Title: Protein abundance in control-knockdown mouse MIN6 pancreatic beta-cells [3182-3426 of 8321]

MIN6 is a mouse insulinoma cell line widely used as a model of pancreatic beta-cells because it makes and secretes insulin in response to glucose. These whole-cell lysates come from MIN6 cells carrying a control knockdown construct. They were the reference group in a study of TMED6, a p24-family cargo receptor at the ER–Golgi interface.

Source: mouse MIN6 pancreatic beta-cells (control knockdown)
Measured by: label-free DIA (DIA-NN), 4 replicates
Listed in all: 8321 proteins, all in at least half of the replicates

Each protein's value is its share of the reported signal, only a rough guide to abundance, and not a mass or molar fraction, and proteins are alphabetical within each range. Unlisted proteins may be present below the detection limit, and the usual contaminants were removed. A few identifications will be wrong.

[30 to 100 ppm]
Gene	Name
Aak1	AP2-associated protein kinase 1
Abca7	ATP-binding cassette sub-family A member 7
Acaa2	3-ketoacyl-CoA thiolase, mitochondrial
Acad10	Acyl-CoA dehydrogenase family member 10
Adi1	Acireductone dioxygenase
Ado	2-aminoethanethiol dioxygenase
Adpgk	ADP-dependent glucokinase
Aff4	AF4/FMR2 family member 4
Aip	AH receptor-interacting protein
Akt1	RAC-alpha serine/threonine-protein kinase
Aldh1b1	Aldehyde dehydrogenase X, mitochondrial
Alg8	Dolichyl pyrophosphate Glc1Man9GlcNAc2 alpha-1,3-glucosyltransferase
Ankh	Mineralization regulator ANKH
Ankle2	Ankyrin repeat and LEM domain-containing protein 2
Ankmy2	Ankyrin repeat and MYND domain-containing protein 2
Arhgef7	Rho guanine nucleotide exchange factor 7
Arid4b	AT-rich interactive domain-containing protein 4B
Armc1	Armadillo repeat-containing protein 1
Armc8	Armadillo repeat-containing protein 8
Atm	Serine-protein kinase ATM
Atp5if1	ATPase inhibitor, mitochondrial
Aup1	Lipid droplet-regulating VLDL assembly factor AUP1
B3galt6	Beta-1,3-galactosyltransferase 6
B4galt1	Beta-1,4-galactosyltransferase 1
Bace2	Beta-secretase 2
Bag5	BAG family molecular chaperone regulator 5
Baiap2l1	BAR/IMD domain-containing adapter protein 2-like 1
Blzf1	Golgin-45
Brd4	Bromodomain-containing protein 4
C2cd2	C2 domain-containing protein 2
Cab39	Calcium-binding protein 39
Card6	Caspase recruitment domain family, member 6
Carm1	Histone-arginine methyltransferase CARM1
Ccdc124	Coiled-coil domain-containing protein 124
Cdc123	Translation initiation factor eIF2 assembly protein
Cdc42bpa	Serine/threonine-protein kinase MRCK alpha
Cenpc	Centromere protein C
Chst11	Carbohydrate sulfotransferase 11
Clcn7	H(+)/Cl(-) exchange transporter 7
Cnot4	CCR4-NOT transcription complex subunit 4
Cnpy4	Protein canopy homolog 4
Coch	Cochlin
Commd4	COMM domain-containing protein 4
Cotl1	Coactosin-like protein
Cox20	Cytochrome c oxidase assembly protein COX20, mitochondrial
Cpsf3	Cleavage and polyadenylation specificity factor subunit 3
Ctr9	RNA polymerase-associated protein CTR9 homolog
Ctsf	Cathepsin F
Cyb5a	Cytochrome b5
Dcun1d3	DCN1-like protein 3
Ddx20	Probable ATP-dependent RNA helicase DDX20
Ddx41	Probable ATP-dependent RNA helicase DDX41
Derpc	Decreased expression in renal and prostate cancer protein
Dgcr8	Microprocessor complex subunit DGCR8
Dido1	Death-inducer obliterator 1
Dlg5	Disks large homolog 5
Dnaja4	DnaJ homolog subfamily A member 4
Dnajb12	DnaJ homolog subfamily B member 12
Dnttip2	Deoxynucleotidyltransferase terminal-interacting protein 2
Dph5	Diphthine methyl ester synthase
Dvl1	Segment polarity protein dishevelled homolog DVL-1
Echdc1	Ethylmalonyl-CoA decarboxylase
Elp3	Elongator complex protein 3
Eml5	Echinoderm microtubule-associated protein-like 5
Engase	Cytosolic endo-beta-N-acetylglucosaminidase
Epb41l2	Band 4.1-like protein 2
Erlec1	Endoplasmic reticulum lectin 1
Exosc10	Exosome complex component 10
F11r	Junctional adhesion molecule A
Fads6	Fatty acid desaturase 6
Faf2	FAS-associated factor 2
Farp1	FERM, ARHGEF and pleckstrin domain-containing protein 1
Fcho2	F-BAR domain only protein 2
Fermt2	Fermitin family homolog 2
Fig4	Polyphosphoinositide phosphatase
Fnta	Protein farnesyltransferase/geranylgeranyltransferase type-1 subunit alpha
Frk	Tyrosine-protein kinase FRK
Fut11	GDP-fucose protein O-fucosyltransferase 4
G6pc3	Glucose-6-phosphatase 3
Gabarapl2	Gamma-aminobutyric acid receptor-associated protein-like 2
Galnt1	Polypeptide N-acetylgalactosaminyltransferase 1
Gdap1l1	Ganglioside-induced differentiation-associated protein 1-like 1
Gga1	ADP-ribosylation factor-binding protein GGA1
Gipc1	PDZ domain-containing protein GIPC1
Git1	ARF GTPase-activating protein GIT1
Glo1	Lactoylglutathione lyase
Gmfb	Glia maturation factor beta
Gne	Bifunctional UDP-N-acetylglucosamine 2-epimerase/N-acetylmannosamine kinase
Gosr1	Golgi SNAP receptor complex member 1
Gpr107	Protein GPR107
Gss	Glutathione synthetase
Gtf3c3	General transcription factor IIIC, polypeptide 3
Hap1	Huntingtin-associated protein 1
Haus5	HAUS augmin-like complex subunit 5
Hdhd5	Haloacid dehalogenase-like hydrolase domain-containing 5
Hpca	Neuron-specific calcium-binding protein hippocalcin
Inpp5b	Type II inositol 1,4,5-trisphosphate 5-phosphatase
Ints2	Integrator complex subunit 2
Irs1	Insulin receptor substrate 1
Itch	E3 ubiquitin-protein ligase Itchy
Iws1	Protein IWS1 homolog
Kdm7a	Lysine-specific demethylase 7A
Kiaa0319l	Dyslexia-associated protein KIAA0319-like protein
Kif1a	Kinesin family member 1A
Kifbp	KIF-binding protein
Klhl20	Kelch-like protein 20
Kntc1	Kinetochore-associated protein 1
Kpna1	Importin subunit alpha-5
Kyat3	Kynurenine--oxoglutarate transaminase 3
Lamtor3	Ragulator complex protein LAMTOR3
Lclat1	Lysocardiolipin acyltransferase 1
Lmbrd2	G-protein coupled receptor-associated protein LMBRD2
Lrig2	Leucine-rich repeats and immunoglobulin-like domains protein 2
Macroh2a2	Core histone macro-H2A.2
Mapre1	Microtubule-associated protein RP/EB family member 1
Mark3	MAP/microtubule affinity-regulating kinase 3
Mast4	Microtubule-associated serine/threonine-protein kinase 4
Mbd2	Methyl-CpG-binding domain protein 2
Mcat	Malonyl-CoA-acyl carrier protein transacylase, mitochondrial
Mcee	Methylmalonyl-CoA epimerase, mitochondrial
Mettl3	mRNA m(6)A methyltransferase
Micu2	Calcium uptake protein 2, mitochondrial
Mix23	Protein MIX23
Mob4	MOB-like protein phocein
Morf4l1	Mortality factor 4-like protein 1
Mospd2	Motile sperm domain-containing protein 2
Mrpl24	Large ribosomal subunit protein uL24m
Mrpl3	Large ribosomal subunit protein uL3m
Mrpl50	Large ribosomal subunit protein mL50
Mrpl58	Large ribosomal subunit protein mL62
Mrps17	Small ribosomal subunit protein uS17m
Mrps2	Small ribosomal subunit protein uS2m
Mrps23	Small ribosomal subunit protein mS23
Mrto4	mRNA turnover protein 4 homolog
Mtarc2	Mitochondrial amidoxime reducing component 2
Napg	Gamma-soluble NSF attachment protein
Nav2	Neuron navigator 2
Ncapd3	Condensin-2 complex subunit D3
Nckap1	Nck-associated protein 1
Ncor2	Nuclear receptor co-repressor 2
Ndc80	Kinetochore protein NDC80 homolog
Nemf	Ribosome quality control complex subunit NEMF
Nfxl1	Nuclear transcription factor, X-box binding-like 1
Nipbl	Nipped-B-like protein
Nol6	Nucleolar protein 6
Ntan1	Protein N-terminal asparagine amidohydrolase
Nup62	Nuclear pore glycoprotein p62
Ostm1	Osteopetrosis-associated transmembrane protein 1
P3h1	Prolyl 3-hydroxylase 1
Pald1	Phosphatase domain containing, paladin 1
Pbld2	Phenazine biosynthesis-like domain-containing protein 2
Pcf11	Pre-mRNA cleavage complex 2 protein Pcf11
Pcyt2	Ethanolamine-phosphate cytidylyltransferase
Pde6d	Retinal rod rhodopsin-sensitive cGMP 3',5'-cyclic phosphodiesterase subunit delta
Pdia5	Protein disulfide-isomerase A5
Pex1	Peroxisomal ATPase PEX1
Pigu	Phosphatidylinositol glycan anchor biosynthesis, class U
Pip4k2c	Phosphatidylinositol 5-phosphate 4-kinase type-2 gamma
Pip5k1b	Phosphatidylinositol 4-phosphate 5-kinase type-1 beta
Pithd1	PITH domain-containing protein 1
Pkn2	Serine/threonine-protein kinase N2
Plekha6	Pleckstrin homology domain-containing family A member 6
Plekhg3	Pleckstrin homology domain-containing family G member 3
Pls1	Plastin-1
Ppil4	Peptidyl-prolyl cis-trans isomerase-like 4
Ppp6r1	Serine/threonine-protein phosphatase 6 regulatory subunit 1
Prcp	Lysosomal Pro-X carboxypeptidase
Prdx6	Peroxiredoxin-6
Prune1	Exopolyphosphatase PRUNE1
Psmb7	Proteasome subunit beta type-7
Psmd8	26S proteasome non-ATPase regulatory subunit 8
Ptpn6	Tyrosine-protein phosphatase non-receptor type 6
Ptprz1	Receptor-type tyrosine-protein phosphatase zeta
Pym1	Partner of Y14 and mago
Rab22a	Ras-related protein Rab-22A
Rap1gap2	Rap1 GTPase-activating protein 2
Rap1gds1	Rap1 GTPase-GDP dissociation stimulator 1
Rbm17	Splicing factor 45
Rcc1	Regulator of chromosome condensation
Rcn1	Reticulocalbin-1
Rcn3	Reticulocalbin-3
Rcor1	REST corepressor 1
Rheb	GTP-binding protein Rheb
Rhot2	Mitochondrial Rho GTPase 2
Rnf113a2	Ring finger protein 113A2
Rnf167	E3 ubiquitin-protein ligase RNF167
Rnf213	E3 ubiquitin-protein ligase RNF213
Rpl22l1	Ribosomal protein eL22-like 1
Rpl35	Large ribosomal subunit protein uL29
Rps6ka3	Ribosomal protein S6 kinase alpha-3
Rsl1d1	Ribosomal L1 domain-containing protein 1
Rtn4ip1	NAD(P)H oxidoreductase RTN4IP1, mitochondrial
Scrib	Protein scribble homolog
Scyl1	N-terminal kinase-like protein
Sdad1	Protein SDA1 homolog
Sh3pxd2a	SH3 and PX domain-containing protein 2A
Shroom2	Protein Shroom2
Sipa1l2	Signal-induced proliferation-associated 1-like protein 2
Sirt2	NAD-dependent protein deacetylase sirtuin-2
Slc38a1	Sodium-coupled neutral amino acid symporter 1
Slc6a6	Sodium- and chloride-dependent taurine transporter
Smarcal1	SWI/SNF-related matrix-associated actin-dependent regulator of chromatin subfamily A-like protein 1
Snap29	Synaptosomal-associated protein 29
Snx17	Sorting nexin-17
Son	Son DNA binding protein
Spg7	Mitochondrial inner membrane m-AAA protease component paraplegin
Stat5a	Signal transducer and activator of transcription 5A
Suv39h1	Histone-lysine N-methyltransferase SUV39H1
Tbcb	Tubulin-folding cofactor B
Tbl3	Transducin beta-like protein 3
Tcn2	Transcobalamin-2
Them6	Protein THEM6
Thoc7	THO complex subunit 7 homolog
Thop1	Thimet oligopeptidase
Tlk2	Serine/threonine-protein kinase tousled-like 2
Tmem209	Transmembrane protein 209
Tmem263	Transmembrane protein 263
Tmtc4	Protein O-mannosyl-transferase TMTC4
Tom1l2	TOM1-like protein 2
Top3b	DNA topoisomerase 3-beta-1
Tor1aip1	Torsin-1A-interacting protein 1
Tp53bp2	Apoptosis-stimulating of p53 protein 2
Trappc4	Trafficking protein particle complex subunit 4
Trmu	Mitochondrial tRNA-specific 2-thiouridylase 1
Tsr1	Pre-rRNA-processing protein TSR1 homolog
Ttc1	Tetratricopeptide repeat protein 1
Twf2	Twinfilin-2
Uba5	Ubiquitin-like modifier-activating enzyme 5
Ube2z	Ubiquitin-conjugating enzyme E2 Z
Ufc1	Ubiquitin-fold modifier-conjugating enzyme 1
Ugp2	UTP--glucose-1-phosphate uridylyltransferase
Usp16	Ubiquitin carboxyl-terminal hydrolase 16
Usp19	Ubiquitin carboxyl-terminal hydrolase 19
Usp46	Ubiquitin carboxyl-terminal hydrolase 46
Vcl	Vinculin
Vps51	Vacuolar protein sorting-associated protein 51 homolog
Wasl	Actin nucleation-promoting factor WASL
Wdfy3	WD repeat and FYVE domain-containing protein 3
Wdr35	WD repeat-containing protein 35
Xbp1	X-box-binding protein 1
Yif1b	Protein YIF1B
Yme1l1	ATP-dependent zinc metalloprotease YME1L1
Zdhhc6	Palmitoyltransferase ZDHHC6
Zfp869	Zinc finger protein 869
Zfr	Zinc finger RNA-binding protein